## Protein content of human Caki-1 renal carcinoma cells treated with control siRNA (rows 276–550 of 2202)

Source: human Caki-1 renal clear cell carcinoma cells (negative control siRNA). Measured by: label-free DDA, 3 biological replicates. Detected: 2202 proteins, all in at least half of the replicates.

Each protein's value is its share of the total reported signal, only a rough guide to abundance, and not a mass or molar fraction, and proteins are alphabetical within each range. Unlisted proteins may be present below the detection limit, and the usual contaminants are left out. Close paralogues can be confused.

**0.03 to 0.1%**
symbol	protein id	protein name
#CONTAM#REFSEQ:XP_092267	#CONTAM#REFSEQ:XP_092267	
A0A7I2YQP7	A0A7I2YQP7	Uncharacterized protein
ACAT1	P24752	Acetyl-CoA acetyltransferase, mitochondrial
ACAT2	Q9BWD1	Acetyl-CoA acetyltransferase, cytosolic
ACO1	P21399	Cytoplasmic aconitate hydratase
ACTR2	P61160	Actin-related protein 2
AK2	F8W1A4	Adenylate kinase 2, mitochondrial
AK4	P27144	Adenylate kinase 4, mitochondrial
AKR1A1	P14550	Aldo-keto reductase family 1 member A1
ALDH1B1	P30837	Aldehyde dehydrogenase X, mitochondrial
ALYREF	Q86V81	THO complex subunit 4
ANXA4	P09525	Annexin A4
ANXA6	P08133	Annexin A6
ANXA7	P20073	Annexin A7
APEX1	P27695	DNA repair nuclease/redox regulator APEX1
APRT	P07741	Adenine phosphoribosyltransferase
ARCN1	P48444	Coatomer subunit delta
ARF3	P61204	ADP-ribosylation factor 3
ARF4	P18085	ADP-ribosylation factor 4
ARHGDIA	P52565	Rho GDP-dissociation inhibitor 1
ARPC2	O15144	Actin-related protein 2/3 complex subunit 2
ATP1A3	A0A0A0MT26	ATPase Na+/K+ transporting subunit alpha 3
ATP5F1D	P30049	ATP synthase F(1) complex subunit delta, mitochondrial
ATP5PB	P24539	ATP synthase peripheral stalk subunit b, mitochondrial
ATP5PD	O75947	ATP synthase peripheral stalk subunit d, mitochondrial
ATP5PO	P48047	ATP synthase peripheral stalk subunit OSCP, mitochondrial
B4DEV8	B4DEV8	Proteasome subunit alpha type
BLVRA	P53004	Biliverdin reductase A
BSG	A0A7P0TA85	Basigin
BTF3	P20290	Transcription factor BTF3
BZW1	Q7L1Q6	eIF5-mimic protein 2
CACYBP	Q9HB71	Calcyclin-binding protein
CAD	P27708	Multifunctional protein CAD
CALU	O43852	Calumenin
CAND1	Q86VP6	Cullin-associated NEDD8-dissociated protein 1
CAPG	P40121	Macrophage-capping protein
CAPN2	P17655	Calpain-2 catalytic subunit
CAPNS1	A0A0C4DGQ5	Calpain small subunit 1
CAPRIN1	Q14444	Caprin-1
CAPZA1	P52907	F-actin-capping protein subunit alpha-1
CAPZB	P47756	F-actin-capping protein subunit beta
CD44	P16070	CD44 antigen
CMPK1	P30085	UMP-CMP kinase
CNN2	B4DDF4	Calponin
COPA	P53621	Coatomer subunit alpha
COPB1	P53618	Coatomer subunit beta
COPB2	H0Y938	Coatomer subunit beta'
COPE	M0QXB4	Coatomer subunit epsilon
COPG1	Q9Y678	Coatomer subunit gamma-1
CORO1C	Q9ULV4	Coronin-1C
CPNE1	B0QZ18	Copine 1
CPNE3	O75131	Copine-3
CS	A0A0C4DGI3	Citrate synthase
CTNND1	H0YC95	Catenin delta 1
CTPS1	A0A3B3IRI2	CTP synthase
CYB5R3	A0A8I5KR71	NADH-cytochrome b5 reductase
CYC1	P08574	Cytochrome c1, heme protein, mitochondrial
DARS1	P14868	Aspartate--tRNA ligase, cytoplasmic
DDX17	A0A1X7SBZ2	RNA helicase
DDX21	A0A8I5KNN2	RNA helicase
DDX3X	A0A2U3TZJ9	RNA helicase
DDX5	J3KTA4	Probable ATP-dependent RNA helicase DDX5
DHX15	O43143	ATP-dependent RNA helicase DHX15
DLD	P09622	Dihydrolipoyl dehydrogenase, mitochondrial
DPYSL2	A0A1C7CYX9	Dihydropyrimidinase-related protein 2
DSTN	P60981	Destrin
DYNC1H1	Q14204	Cytoplasmic dynein 1 heavy chain 1
EFTUD2	Q15029	116 kDa U5 small nuclear ribonucleoprotein component
EIF2S1	P05198	Eukaryotic translation initiation factor 2 subunit 1
EIF2S3	P41091	Eukaryotic translation initiation factor 2 subunit 3
EIF2S3B	Q2VIR3	Eukaryotic translation initiation factor 2 subunit 3B
EIF3A	Q14152	Eukaryotic translation initiation factor 3 subunit A
EIF4A3	P38919	Eukaryotic initiation factor 4A-III
EIF4G1	E7EUU4	Eukaryotic translation initiation factor 4 gamma 1
EIF5	P55010	Eukaryotic translation initiation factor 5
ELAVL1	Q15717	ELAV-like protein 1
ERP44	Q9BS26	Endoplasmic reticulum resident protein 44
ESD	P10768	S-formylglutathione hydrolase
F5H423	F5H423	ADP-ribosylation factor 1
FH	P07954	Fumarate hydratase, mitochondrial
FKBP10	Q96AY3	Peptidyl-prolyl cis-trans isomerase FKBP10
FKBP1A	P62942	Peptidyl-prolyl cis-trans isomerase FKBP1A
FKBP1C	Q5VVH2	Peptidyl-prolyl cis-trans isomerase FKBP1C
FLNC	Q14315	Filamin-C
FN1	P02751	Fibronectin
G3BP1	Q13283	Ras GTPase-activating protein-binding protein 1
GCN1	Q92616	Stalled ribosome sensor GCN1
GFPT1	Q06210	Glutamine--fructose-6-phosphate aminotransferase [isomerizing] 1
GLO1	Q04760	Lactoylglutathione lyase
GLS	H7C201	glutaminase
GLUD2	P49448	Glutamate dehydrogenase 2, mitochondrial
GMPS	P49915	GMP synthase [glutamine-hydrolyzing]
GRSF1	H0Y8R1	G-rich RNA sequence binding factor 1
GSTO1	P78417	Glutathione S-transferase omega-1
GTF2I	A0A8I5KVB5	General transcription factor IIi
H1-2	P16403	Histone H1.2
H1-4	P10412	Histone H1.4
H7C0C1	H7C0C1	ATP synthase subunit O, mitochondrial
HADHA	H0YFD6	enoyl-CoA hydratase
HDGF	P51858	Hepatoma-derived growth factor
HDLBP	Q00341	Vigilin
HLA-A	P04439	HLA class I histocompatibility antigen, A alpha chain
HNRNPDL	O14979	Heterogeneous nuclear ribonucleoprotein D-like
HNRNPH3	P31942	Heterogeneous nuclear ribonucleoprotein H3
HNRNPR	O43390	Heterogeneous nuclear ribonucleoprotein R
HSD17B10	Q99714	3-hydroxyacyl-CoA dehydrogenase type-2
HSP90AA5P	Q58FG0	Putative heat shock protein HSP 90-alpha A5
HSP90AB4P	Q58FF6	Putative heat shock protein HSP 90-beta 4
HSP90B2P	Q58FF3	Putative endoplasmin-like protein
HSPA1A	P0DMV8	Heat shock 70 kDa protein 1A
HSPE1	P61604	10 kDa heat shock protein, mitochondrial
ICAM1	P05362	Intercellular adhesion molecule 1
IMMT	B9A067	MICOS complex subunit MIC60
IPO5	O00410	Importin-5
IQGAP1	P46940	Ras GTPase-activating-like protein IQGAP1
ITGB1	P05556	Integrin beta-1
K7EKS7	K7EKS7	Large ribosomal subunit protein eL22
KARS1	Q15046	Lysine--tRNA ligase
KHSRP	M0R0C6	KH-type splicing regulatory protein
LAP3	P28838	Cytosol aminopeptidase
LARS1	B4DER1	leucine--tRNA ligase
LASP1	Q14847	LIM and SH3 domain protein 1
LMNB2	Q03252	Lamin-B2
LONP1	K7EKE6	Lon protease homolog, mitochondrial
LRRC59	Q96AG4	Leucine-rich repeat-containing protein 59
MARS1	P56192	Methionine--tRNA ligase, cytoplasmic
MCM7	P33993	DNA replication licensing factor MCM7
MDH1	P40925	Malate dehydrogenase, cytoplasmic
MVP	Q14764	Major vault protein
MYO1B	E9PDF6	Myosin IB
MYO1C	O00159	Unconventional myosin-Ic
MYOF	Q9NZM1	Myoferlin
NAMPT	A0A7P0T9I9	Nicotinamide phosphoribosyltransferase
NASP	P49321	Nuclear autoantigenic sperm protein
NPEPPS	E9PLK3	Aminopeptidase
OGA	O60502	Protein O-GlcNAcase
PA2G4	Q9UQ80	Proliferation-associated protein 2G4
PARP1	P09874	Poly [ADP-ribose] polymerase 1
PDCD5	K7EQA1	Programmed cell death 5
PDCD6IP	Q8WUM4	Programmed cell death 6-interacting protein
PDXK	O00764	Pyridoxal kinase
PFAS	O15067	Phosphoribosylformylglycinamidine synthase
PGLS	O95336	6-phosphogluconolactonase
PGM1	P36871	Phosphoglucomutase-1
PLOD1	Q02809	Procollagen-lysine,2-oxoglutarate 5-dioxygenase 1
PLOD3	O60568	Multifunctional procollagen lysine hydroxylase and glycosyltransferase LH3
PLS3	P13797	Plastin-3
PPA1	Q15181	Inorganic pyrophosphatase
PRDX3	P30048	Thioredoxin-dependent peroxide reductase, mitochondrial
PRDX4	Q13162	Peroxiredoxin-4
PRMT1	E9PKG1	type I protein arginine methyltransferase
PSMA2	P25787	Proteasome subunit alpha type-2
PSMA5	P28066	Proteasome subunit alpha type-5
PSMA6	P60900	Proteasome subunit alpha type-6
PSMA8	Q8TAA3	Proteasome subunit alpha-type 8
PSMB1	P20618	Proteasome subunit beta type-1
PSMB2	P49721	Proteasome subunit beta type-2
PSMB3	P49720	Proteasome subunit beta type-3
PSMB6	P28072	Proteasome subunit beta type-6
PSMC1	P62191	26S proteasome regulatory subunit 4
PSMC2	P35998	26S proteasome regulatory subunit 7
PSMC3	P17980	26S proteasome regulatory subunit 6A
PSMC4	P43686	26S proteasome regulatory subunit 6B
PSMC6	A0A087X2I1	Proteasome 26S subunit, ATPase 6
PSMD1	Q99460	26S proteasome non-ATPase regulatory subunit 1
PSMD11	O00231	26S proteasome non-ATPase regulatory subunit 11
PSMD3	O43242	26S proteasome non-ATPase regulatory subunit 3
PTGES3	A0A087WYT3	Prostaglandin E synthase 3
PUF60	H0YEM1	Poly(U)-binding-splicing factor PUF60
PYGB	P11216	Glycogen phosphorylase, brain form
PYGL	P06737	Glycogen phosphorylase, liver form
RAB2A	P61019	Ras-related protein Rab-2A
RARS1	P54136	Arginine--tRNA ligase, cytoplasmic
RBBP4	Q09028	Histone-binding protein RBBP4
RBBP7	Q16576	Histone-binding protein RBBP7
RBMX	H0Y6E7	RNA binding motif protein X-linked
RBMXL1	Q96E39	RNA binding motif protein, X-linked-like-1
RCN1	Q15293	Reticulocalbin-1
RDX	P35241	Radixin
RNH1	P13489	Ribonuclease inhibitor
RPL10	P27635	Large ribosomal subunit protein uL16
RPL10A	P62906	Large ribosomal subunit protein uL1
RPL13	P26373	Large ribosomal subunit protein eL13
RPL13A	P40429	Large ribosomal subunit protein uL13
RPL14	P50914	Large ribosomal subunit protein eL14
RPL15	A0A2R8YEM3	Ribosomal protein L15
RPL18	G3V203	Ribosomal protein L18
RPL23	P62829	Large ribosomal subunit protein uL14
RPL23A	A8MUS3	Ribosomal protein L23a
RPL27A	P46776	Large ribosomal subunit protein uL15
RPL3	P39023	Large ribosomal subunit protein uL3
RPL30	P62888	Large ribosomal subunit protein eL30
RPL5	P46777	Large ribosomal subunit protein uL18
RPN2	A0A994J5J1	Dolichyl-diphosphooligosaccharide--protein glycosyltransferase subunit 2
RPS11	P62280	Small ribosomal subunit protein uS17
RPS13	P62277	Small ribosomal subunit protein uS15
RPS15A	P62244	Small ribosomal subunit protein uS8
RPS16	P62249	Small ribosomal subunit protein uS9
RPS20	P60866	Small ribosomal subunit protein uS10
RPS21	Q8WVC2	40S ribosomal protein S21
RPS24	A0A2R8Y849	40S ribosomal protein S24
RPS26	P62854	Small ribosomal subunit protein eS26
RPS27	P42677	Small ribosomal subunit protein eS27
RPS27A	P62979	Ubiquitin-ribosomal protein eS31 fusion protein
RPS6	P62753	Small ribosomal subunit protein eS6
RPS9	P46781	Small ribosomal subunit protein uS4
RRBP1	Q9P2E9	Ribosome-binding protein 1
RTCB	Q9Y3I0	RNA-splicing ligase RtcB homolog
RTN4	Q9NQC3	Reticulon-4
RTRAF	Q9Y224	RNA transcription, translation and transport factor protein
RUVBL2	Q9Y230	RuvB-like 2
S100A6	P06703	Protein S100-A6
SDHA	P31040	Succinate dehydrogenase [ubiquinone] flavoprotein subunit, mitochondrial
SF3B3	Q15393	Splicing factor 3B subunit 3
SHMT2	P34897	Serine hydroxymethyltransferase, mitochondrial
SLC25A3	F8VVM2	Solute carrier family 25 member 3
SMS	P52788	Spermine synthase
SNRPD1	P62314	Small nuclear ribonucleoprotein Sm D1
SRSF2	Q01130	Serine/arginine-rich splicing factor 2
SRSF7	A0A0B4J1Z1	Serine and arginine rich splicing factor 7
ST13P4	Q8IZP2	Putative protein FAM10A4
ST13P5	Q8NFI4	Putative protein FAM10A5
STOML2	Q9UJZ1	Stomatin-like protein 2, mitochondrial
STRAP	Q9Y3F4	Serine-threonine kinase receptor-associated protein
SUB1	P53999	Activated RNA polymerase II transcriptional coactivator p15
TARDBP	Q13148	TAR DNA-binding protein 43
TCEA1	P23193	Transcription elongation factor A protein 1
TMSB10	P63313	Thymosin beta-10
TPD52L2	O43399	Tumor protein D54
TPT1	A0A0B4J2C3	Translationally-controlled tumor protein
TRAP1	Q12931	Heat shock protein 75 kDa, mitochondrial
TUBA4A	P68366	Tubulin alpha-4A chain
TUFM	P49411	Elongation factor Tu, mitochondrial
U2AF2	P26368	Splicing factor U2AF 65 kDa subunit
UBC	P0CG48	Polyubiquitin-C
XPO1	O14980	Exportin-1
YWHAB	P31946	14-3-3 protein beta/alpha
ZYX	Q15942	Zyxin

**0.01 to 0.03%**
symbol	accession	protein
A0A0U1RQV5	A0A0U1RQV5	Eukaryotic translation initiation factor 6
A0A7I2V2H3	A0A7I2V2H3	Proteasome subunit alpha type
ACO2	A0A7I2V586	Aconitate hydratase, mitochondrial
AK4P3	A0A8I5KW96	Adenylate kinase 4, mitochondrial
APMAP	Q9HDC9	Adipocyte plasma membrane-associated protein
ATP1A2	B1AKY9	Sodium/potassium-transporting ATPase subunit alpha
CDC42	P60953	Cell division control protein 42 homolog
CRTAP	O75718	Cartilage-associated protein
CTSB	A0A7P0NGZ6	Cathepsin B
DBNL	Q9UJU6	Drebrin-like protein
DNM1L	O00429	Dynamin-1-like protein
EIF3B	P55884	Eukaryotic translation initiation factor 3 subunit B
FAU	P62861	Ubiquitin-like FUBI-ribosomal protein eS30 fusion protein
FUS	P35637	RNA-binding protein FUS
HNRNPA3	A0A7I2V5D8	Heterogeneous nuclear ribonucleoprotein A3
HNRNPK	A0A994J4U9	Heterogeneous nuclear ribonucleoprotein K
IPO4	Q8TEX9	Importin-4
MAP1B	P46821	Microtubule-associated protein 1B
MAPRE1	Q15691	Microtubule-associated protein RP/EB family member 1
MCM4	P33991	DNA replication licensing factor MCM4
MCM6	Q14566	DNA replication licensing factor MCM6
MTAP	B4DUC8	S-methyl-5'-thioadenosine phosphorylase
NARS1	O43776	Asparagine--tRNA ligase, cytoplasmic
NUTF2	P61970	Nuclear transport factor 2
OAT	P04181	Ornithine aminotransferase, mitochondrial
PABPC4	Q13310	Polyadenylate-binding protein 4
PSMA3	P25788	Proteasome subunit alpha type-3
PSMD14	O00487	26S proteasome non-ATPase regulatory subunit 14
RAB7A	P51149	Ras-related protein Rab-7a
RAD23B	P54727	UV excision repair protein RAD23 homolog B
RPS14	P62263	Small ribosomal subunit protein uS11
RPS4Y2	Q8TD47	Small ribosomal subunit protein eS4, Y isoform 2
SF1	A0A7P0T9U7	Splicing factor 1
SNU13	A0A3B3IUA2	NHP2-like protein 1
STMN2	Q93045	Stathmin-2
SUPT16H	Q9Y5B9	FACT complex subunit SPT16
TFRC	P02786	Transferrin receptor protein 1